== Oleic acid ==

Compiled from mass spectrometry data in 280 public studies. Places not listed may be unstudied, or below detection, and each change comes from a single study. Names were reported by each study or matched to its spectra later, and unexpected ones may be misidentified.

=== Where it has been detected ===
  blood plasma (Homo sapiens)  33 studies
  blood serum (Homo sapiens)  24 studies
  blood serum (Mus musculus)  19 studies
  liver (Mus musculus)  14 studies
  feces (Homo sapiens)  10 studies
  blood plasma (Mus musculus)  10 studies
  skeletal muscle (Mus musculus)  7 studies
  cultured cells (Escherichia coli)  6 studies
  heart (Mus musculus)  6 studies
  blood plasma (Rattus norvegicus)  5 studies
  cerebrospinal fluid (Homo sapiens)  4 studies
  kidney (Mus musculus)  4 studies
  lung (Mus musculus)  4 studies
  feces (Mus musculus)  4 studies
  liver (Rattus norvegicus)  4 studies
  cultured cells (Saccharomyces cerevisiae)  4 studies
  saliva (Homo sapiens)  3 studies
  urine (Homo sapiens)  3 studies
  blood (Homo sapiens)  3 studies
  skeletal muscle (Homo sapiens)  3 studies
  RAW264.7 cells (Mus musculus)  3 studies
  brain (Mus musculus)  3 studies
  cecal contents (Mus musculus)  3 studies
  bone marrow-derived macrophages (Mus musculus)  3 studies
  hippocampus (Mus musculus)  3 studies
  heart (Rattus norvegicus)  3 studies
  head (Drosophila melanogaster)  2 studies
  PC-3 cells (Homo sapiens)  2 studies
  breast milk (Homo sapiens)  2 studies
  liver (Homo sapiens)  2 studies
  red blood cells (Homo sapiens)  2 studies
  HEK293 cells (Homo sapiens)  2 studies
  iPSC-derived microglia (Homo sapiens)  2 studies
  gastrocnemius muscle (Mus musculus)  2 studies
  placenta (Mus musculus)  2 studies
  quadriceps muscle (Mus musculus)  2 studies
  blood (Mus musculus)  2 studies
  cortex (Mus musculus)  2 studies
  feces (microbial community with Homo sapiens)  2 studies
  cultured cells (Acinetobacter johnsonii)  1 study
  cultured cells (Acinetobacter radioresistens)  1 study
  eggs (Aedes albopictus)  1 study
  bulb (Allium sativum)  1 study
  seedling shoots (Arabidopsis thaliana)  1 study
  inflorescence (Arabidopsis thaliana)  1 study
  leaf (Arabidopsis thaliana)  1 study
  root (Arabidopsis thaliana)  1 study
  cultured cells (Auxenochlorella protothecoides)  1 study
  blood serum (Bos indicus)  1 study
  skeletal muscle (Bos taurus)  1 study
  blood plasma (Bos taurus)  1 study
  uterine fluid (Bos taurus)  1 study
  cultured cells (Breviolum minutum)  1 study
  whole animal (Caenorhabditis elegans)  1 study
  biceps femoris muscle (Canis lupus familiaris)  1 study
  long digital extensor muscle (Canis lupus familiaris)  1 study
  blood plasma (Capra hircus)  1 study
  milk (Capra hircus)  1 study
  cultured cells (Chlamydomonas reinhardtii)  1 study
  CHO cells (Cricetulus griseus)  1 study
  whole body (Drosophila melanogaster)  1 study
  cultured cells (Eggerthella lenta)  1 study
  feces (Felis catus)  1 study
  fruit (Fragaria x ananassa)  1 study
  cultured cells (Fusobacterium nucleatum)  1 study
  pancreas (Homo sapiens)  1 study
  breast (Homo sapiens)  1 study
  scalp (Homo sapiens)  1 study
  armpit skin surface (Homo sapiens)  1 study
  keratinocytes (Homo sapiens)  1 study
  melanoma cells (Homo sapiens)  1 study
  sputum (Homo sapiens)  1 study
  pancreatic cyst fluid (Homo sapiens)  1 study
  BeWo cells (Homo sapiens)  1 study
  pluripotent stem cells (Homo sapiens)  1 study
  induced neurons (Homo sapiens)  1 study
  muscle (Homo sapiens)  1 study
  K562 cells (Homo sapiens)  1 study
  foreskin (Homo sapiens)  1 study
  HTR-8/SVneo cells (Homo sapiens)  1 study
  feces (Homo sapiens with microbial community)  1 study
  jejunum lumen (Homo sapiens)  1 study
  melanoma xenograft tumor (Homo sapiens with Mus musculus)  1 study
  intestinal lumen (Homo sapiens)  1 study
  stool (Homo sapiens)  1 study
  thyroid (Homo sapiens)  1 study
  UOK262 cells (Homo sapiens)  1 study
  amniotic fluid (Homo sapiens)  1 study
  cerebellum (Homo sapiens)  1 study
  inferior temporal gyrus (Homo sapiens)  1 study
  prostate tumor xenograft (Homo sapiens with Mus musculus)  1 study
  colorectal cancer cells (Homo sapiens)  1 study
  rectal tumor (Homo sapiens)  1 study
  U2OS cells (Homo sapiens)  1 study
  pulmonary artery smooth muscle cells (Homo sapiens)  1 study
  colorectal tumor (Homo sapiens)  1 study
  HEK293T cells (Homo sapiens)  1 study
  red blood cells (Homo sapiens with Babesia divergens)  1 study
  natural killer cells (Homo sapiens)  1 study
  HAP1 cells (Homo sapiens)  1 study
  clear cell renal cell carcinoma (Homo sapiens)  1 study
  kidney (Homo sapiens)  1 study
  microglia (Homo sapiens)  1 study
  MDA-MB-231 cells (Homo sapiens)  1 study
  leaf (Lactuca sativa)  1 study
  blood plasma (Macaca mulatta)  1 study
  fruit (Malus domestica)  1 study
  pupa (Megachile rotundata)  1 study
  brain (Mesocricetus auratus)  1 study
  juvenile (Metacarcinus magister)  1 study
  juvenile whole animal (Metacarcinus magister)  1 study
  whole animal (Metacarcinus magister)  1 study
  blood plasma (Mirounga angustirostris)  1 study
  cultured cells (Mortierella alpina)  1 study
  epididymal white adipose tissue (Mus musculus)  1 study
  hindbrain (Mus musculus)  1 study
  NIH-3T3 cells (Mus musculus)  1 study
  glioblastoma neurospheres (Mus musculus)  1 study
  peritoneal macrophages (Mus musculus)  1 study
  spinal cord (Mus musculus)  1 study
  RAW264.7 cells (Mus musculus with murine norovirus 1)  1 study
  bone marrow (Mus musculus)  1 study
  heart left ventricle (Mus musculus)  1 study
  soleus muscle (Mus musculus)  1 study
  blood serum (Mus musculus with Pseudomonas aeruginosa)  1 study
  kidney cortex (Mus musculus)  1 study
  small intestine contents (Mus musculus)  1 study
  cecal contents (Mus musculus with Clostridium sporogenes)  1 study
  feces (Mus musculus with Clostridium sporogenes)  1 study
  urine (Mus musculus)  1 study
  cecal contents (Mus musculus with Bacteroides thetaiotaomicron with Clostridium sporogenes with Escherichia coli)  1 study
  cecal contents (Mus musculus with Bacteroides thetaiotaomicron with Clostridium sporogenes with Escherichia coli with Clostridioides difficile)  1 study
  hypothalamus (Mus musculus)  1 study
  medulla (Mus musculus)  1 study
  midbrain (Mus musculus)  1 study
  olfactory bulb (Mus musculus)  1 study
  pons (Mus musculus)  1 study
  thalamus (Mus musculus)  1 study
  basal ganglia (Mus musculus)  1 study
  tumor-infiltrating neutrophils (Mus musculus)  1 study
  cerebrospinal fluid (Mus musculus)  1 study
  Fh1fl/fl cells (Mus musculus)  1 study
  Fh1-/- cells (Mus musculus)  1 study
  heart ventricle (Mus musculus)  1 study
  subcutaneous adipose tissue (Mus musculus)  1 study
  alveolar macrophages (Mus musculus)  1 study
  hypothalamus neurons (Mus musculus)  1 study
  fetal brain (Mus musculus)  1 study
  fetal heart (Mus musculus)  1 study
  fetal liver (Mus musculus)  1 study
  brainstem (Mus musculus)  1 study
  embryonic liver (Mus musculus)  1 study
  embryonic cerebrospinal fluid (Mus musculus)  1 study
  extraocular muscle (Mus musculus)  1 study
  colon (Mus musculus)  1 study
  cecal contents (Mus musculus with Tritrichomonas musculis)  1 study
  cecum (Mus musculus)  1 study
  cecum (Mus musculus with Tritrichomonas musculis)  1 study
  blood serum (Mus musculus with Tritrichomonas musculis)  1 study
  MC38 tumor (Mus musculus)  1 study
  feces (Mus musculus with Limosilactobacillus reuteri)  1 study
  bone marrow-derived macrophages (Mus musculus with Escherichia coli)  1 study
  MPNST cell lines (Mus musculus)  1 study
  natural killer cells (Mus musculus)  1 study
  red blood cells (Mus musculus)  1 study
  microglia (Mus musculus)  1 study
  CD8+ T cells (Mus musculus)  1 study
  leaf (Ocimum basilicum)  1 study
  caryopsis (Oryza sativa)  1 study
  whole plant (Oryza sativa)  1 study
  leaf (Panicum maximum)  1 study
  fruit (Phoenix dactylifera)  1 study
  acorn (Quercus ilex)  1 study
  leaf (Quercus ilex)  1 study
  root (Quercus ilex)  1 study
  brain (Rattus norvegicus)  1 study
  duodenum (Rattus norvegicus)  1 study
  ileum (Rattus norvegicus)  1 study
  amniotic fluid (Rattus norvegicus)  1 study
  retina (Rattus norvegicus)  1 study
  blood serum (Rattus norvegicus)  1 study
  H9c2 cells (Rattus norvegicus)  1 study
  esophageal epithelium (Rattus norvegicus)  1 study
  lung (Rattus norvegicus)  1 study
  urine (Rattus norvegicus)  1 study
  cerebral cortex (Rattus norvegicus)  1 study
  cultured cells (Salmonella enterica)  1 study
  cultured cells (Salmonella enterica subsp. enterica serovar Typhimurium)  1 study
  cultured cells (Streptococcus gordonii)  1 study
  cultured cells (Streptococcus mutans)  1 study
  cultured cells (Streptococcus oralis)  1 study
  feces (Sus scrofa)  1 study
  feces (Sus scrofa with Escherichia coli)  1 study
  liver (Sus scrofa)  1 study
  cultured cells (Symbiodinium microadriaticum)  1 study
  blood plasma (Tamiasciurus hudsonicus)  1 study
  cultured cells (Toxoplasma gondii)  1 study
  tachyzoites (Toxoplasma gondii)  1 study
  wine (Vitis vinifera)  1 study
  anther (Zea mays)  1 study
  kernel (Zea mays)  1 study
  feces (microbial community with Canis lupus familiaris)  1 study
  stool culture (microbial community)  1 study

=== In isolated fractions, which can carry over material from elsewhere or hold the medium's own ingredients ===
  skeletal muscle, mitochondrial matrix (Mus musculus)  2 studies
  skeletal muscle, extramitochondrial buffer (Mus musculus)  2 studies
  cultured cells, culture medium (Acinetobacter johnsonii)  1 study
  cultured cells, culture medium (Acinetobacter radioresistens)  1 study
  cultured cells, culture medium (Escherichia coli)  1 study
  BeWo cells, culture medium (Homo sapiens)  1 study
  erythrocyte culture medium, culture medium (Homo sapiens)  1 study
  erythrocyte culture medium, culture medium (Homo sapiens with Babesia divergens)  1 study
  skeletal muscle, mitochondria (Mus musculus)  1 study
  spinal cord, myelin (Mus musculus)  1 study
  endothelial cells, extracellular vesicles (Mus musculus)  1 study
  feces, extracellular vesicles (microbial community with Homo sapiens)  1 study

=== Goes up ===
  fasting blood plasma of obese women; type 2 diabetes vs non-diabetic, both obese: 2.2x (n=12)
  plasma of young adult volunteers; immediately after 90-minute run vs before run: 2.3x (n=19)
  plasma of young adult volunteers; 60 min after 90-minute run vs before run: 2x (n=19)
  blood plasma of untrained adult men in the moderate-intensity exercise arm; 3 h after moderate-intensity exercise vs before exercise: 6.8x (n=9)
  blood plasma of untrained adult men in the sprint-interval exercise arm; 3 h after sprint-interval exercise vs before exercise: 3.4x (n=10)
  serum of Brahman calves; 4 days after weaning vs at weaning, in temperamental female calves: 2.3x (n=5)
  serum of 15-month-old male mice; 16 h fast vs fed, wild type: 2.8x (n=6)
  serum of 15-month-old male mice; 16 h fast vs fed, SIRT1 overexpression: 2.2x (n=7)
  serum of 15-month-old male mice; 4 h fast vs fed, SIRT1 overexpression: 2.6x (n=7)
  serum of 15-month-old male mice; 16 h fast vs fed, SIRT6 overexpression: 2.1x (n=6)
  serum of 15-month-old male mice; 4 h fast vs fed, SIRT6 overexpression: 2.8x (n=6)
  serum of male student race walkers; immediately after race walking vs before exercise: 3.2x (n=19)
  serum of male student race-walking athletes; immediately after race walk vs before race walk: 3.7x (n=19)
  serum of 6-week-old female CB-17 SCID mice; high-fat diet vs normal diet: 1.7x (n=5)
  serum of adults with cholelithiasis vs serum of adults; cholelithiasis with Liver-Gallbladder Damp-Heat syndrome vs healthy: 1.7x (n=28)
  activated splenic naive CD8+ T cells from male C57BL/6J mice, cultured with anti-CD3, anti-CD28 and IL-2 for 24 h; G6pd knockout vs G6pd control: 2.5x (n=3)
  Saccharomyces cerevisiae cells grown in YPAD medium; rapamycin vs DMSO, wild-type: 1.5x (n=4)
  Saccharomyces cerevisiae cells grown in synthetic complete medium; histone H3 H113N mutant vs wild type: 3.1x (n=5)
  Breviolum minutum cultures (strain RT2) grown in F/2 medium; antibiotic mix plus Triton X-100 vs untreated: 1.6x (n=5)
  anaerobic liquid cultures of Eggerthella lenta (cells and medium); 48 h vs 6 h of growth in Mega-R medium: 2.4x (n=3)
  anaerobic liquid cultures of Fusobacterium nucleatum (cells and medium); 48 h vs 6 h of growth in CHG medium: 1.6x (n=3)
  anaerobic liquid cultures of Fusobacterium nucleatum (cells and medium); 48 h vs 6 h of growth in Mega medium: 2.3x (n=3)
  stool of healthy adult volunteers; vegan diet vs omnivore diet: 1.5x (n=8)
  feces of infants and young children; age 2 months vs birth: 1.5x (n=40)
  heart of adult male C57BL/6J mice; continuous isoflurane anesthesia vs cervical dislocation: 4x (n=8)
  heart of adult male C57BL/6J mice; pentobarbital anesthesia vs cervical dislocation: 1.8x (n=8)
  human HTR-8/SVneo trophoblast cells; DCVC (6 h) vs untreated: 4.1x (n=5)
  human HTR-8/SVneo trophoblast cells; DCVC (12 h) vs untreated: 3.9x (n=5)
  liver of adult male C57BL/6J mice; continuous isoflurane anesthesia vs cervical dislocation: 3.6x (n=8)
  liver of adult male C57BL/6J mice; ketamine anesthesia vs cervical dislocation: 4.9x (n=8)
  liver of adult male C57BL/6J mice; pentobarbital anesthesia vs cervical dislocation: 2.9x (n=8)
  liver of male C57BL/6N mice; Plenish high-oleic soybean oil high-fat diet vs coconut oil high-fat diet: 2.4x (n=8)
  lungs of 10-week-old female db/db mice vs lungs of 10-week-old female WT C57BL/6J mice; db/db vs WT, both exposed to room air: 1.6x (n=8)
  lungs of adult female C57BL/6 mice; hyperoxia (>95% O2) vs room air, saline-treated: 2.4x (n=3)
  extramitochondrial buffer of isolated skeletal muscle mitochondria from C57BL/6J mice; rotenone and malonate added to 9 uM palmitate vs 9 uM palmitate alone, both at 20 min: 2.1x (n=5)
  gastrocnemius skeletal muscle of adult male C57BL/6J mice; isoflurane overdose vs cervical dislocation: 2x (n=8)
  gastrocnemius skeletal muscle of adult male C57BL/6J mice; ketamine anesthesia vs cervical dislocation: 1.7x (n=8)

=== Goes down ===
  anthers of maize inbred line Zheng58 at pollen maturity, total fatty acid extract; enr1 mutant vs wild type: 37x (n=3)
  EDTA blood samples from adolescents; 270 min into clamp vs baseline, in controls: 13x (n=6)
  EDTA blood samples from adolescents; 270 min into clamp vs baseline, in PCOS: 9.6x (n=18)
  EDTA blood samples from adolescents; 120 min after oral glucose load vs fasting, in PCOS: 4.4x (n=13)
  plasma of northern elephant seal pups fasting 1-2 weeks after weaning; 60 min after insulin vs before insulin: 11x (n=4)
  blood plasma of male F344 Pirc rats; low-dose TP-252 vs control diet: 1.6x (n=7)
  blood plasma of male F344 Pirc rats; high-dose TP-252 vs control diet: 2.6x (n=7)
  blood plasma of male F344 Pirc rats; high-dose TP-252 plus naproxen vs control diet: 2.3x (n=7)
  plasma of adult male mice; Dp16 vs wild type, males: 2.2x (n=5)
  serum of human adults; sepsis-induced direct ARDS vs non-ARDS controls: 1.9x (n=30)
  cecal contents of 129S1/SvImJ mice; vancomycin vs placebo, both on high-fat diet: 3.4x (n=4)
  cecal contents of gnotobiotic Swiss Webster mice colonized with B. thetaiotaomicron, C. sporogenes and E. coli; wild-type C. difficile R20291 infection vs uninfected: 10x (n=4)
  cecal contents of gnotobiotic Swiss Webster mice colonized with B. thetaiotaomicron, C. sporogenes and E. coli; wild-type vs toxin-deficient C. difficile R20291 infection: 9.5x (n=5)
  Salmonella Typhimurium ATCC 14028 cells grown in Luria-Bertani medium; LPM virulence-inducing medium (4 h) vs LB rich medium: 2.9x (n=3)
  Salmonella Typhimurium ATCC 14028 cells grown in Luria-Bertani medium; LPM virulence-inducing medium (20 h) vs LB rich medium: 4.3x (n=3)
  Salmonella enterica cells grown in M9 minimal medium; ridA Rid2 Rid7 triple knockout vs wild type: 1.6x (n=6)
  epididymal white adipose tissue of adult male C57BL/6J mice; carbon dioxide euthanasia vs cervical dislocation: 1.7x (n=8)
  epididymal white adipose tissue of adult male C57BL/6J mice; pentobarbital anesthesia vs cervical dislocation: 2.4x (n=8)
  feces of children; 6 months vs 2.5 months of age: 2.3x (n=192)
  human feces; Crohn's disease vs healthy controls: 1.8x (n=27)
  liver of male C57BL/6N mice; conventional soybean oil diet vs Plenish soybean oil diet: 2.8x (n=8)
  primary NK cells isolated from mouse spleen; 3 days IL-2/IL-15 culture vs freshly isolated: 16x (n=3)
  primary human pulmonary artery smooth muscle cells grown in culture; idiopathic pulmonary arterial hypertension vs control: 3.1x (n=5)
  shoots of Arabidopsis thaliana accession Col-0; nitrogen deficiency vs nitrogen sufficient, both well watered: 1.7x (n=6)